Mycobacterium tuberculosis H37Rv: proteins co-purifying with FLAG-tagged universal stress protein TB15.3 (Rv1636)

TB15.3, encoded by Rv1636, is a universal stress protein of Mycobacterium tuberculosis that binds cyclic AMP. A FLAG-tagged version of wild-type TB15.3 was immunoprecipitated with anti-FLAG antibody from H37Rv cultures, and the co-purifying proteins were compared with those from anti-FLAG pull-downs of a FLAG-only control strain.

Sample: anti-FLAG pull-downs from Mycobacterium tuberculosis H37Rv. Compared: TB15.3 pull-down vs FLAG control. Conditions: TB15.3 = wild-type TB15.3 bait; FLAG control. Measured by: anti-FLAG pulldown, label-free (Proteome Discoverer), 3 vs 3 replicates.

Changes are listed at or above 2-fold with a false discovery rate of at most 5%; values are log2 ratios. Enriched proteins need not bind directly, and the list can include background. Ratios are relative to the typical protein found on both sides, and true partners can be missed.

Of 2587 proteins tested, 11 were enriched.

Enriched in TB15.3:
gene	protein id	name	log2 ratio	replicates agreeing
Rv1636	P9WFC9	Universal stress protein Rv1636	+8.8	3/3
ppsD	P9WQE3	Phenolphthiocerol/phthiocerol polyketide synthase subunit D	+4.2	3/3
lpqJ	O06295	Probable lipoprotein LpqJ	+3.8	3/3
ppsC	P96202	Phenolphthiocerol/phthiocerol polyketide synthase subunit C	+3.7	3/3
Rv1702c	P9WLT3	Uncharacterized protein Rv1702cMb1728c	+3.2	3/3
ephD	P9WGS3	Probable oxidoreductase EphD	+2.9	3/3
Rv1776c	O33179	Possible transcriptional regulatory protein	+2.8	3/3
lipM	Q50681	Probable carboxylic ester hydrolase LipM	+2.2	3/3
papA5	P9WIN5	Phthiocerol/phthiodiolone dimycocerosyl transferase	+1.6	3/3
drrA	P9WQL9	Doxorubicin resistance ATP-binding protein DrrA	+1.6	3/3
ppsE	P9WQE1	Phenolphthiocerol/phthiocerol polyketide synthase subunit E	+1.3	3/3

The bait, Rv1636, is by far the most enriched protein, as expected. Several of the other enriched proteins, namely the polyketide synthase subunits PpsC, PpsD and PpsE, the dimycocerosyl transferase PapA5 and the ABC transporter subunit DrrA, are encoded in the locus that makes and exports phthiocerol dimycocerosates (PDIM), a cell-envelope lipid linked to virulence. Co-purification shows association in the extract and need not mean direct binding.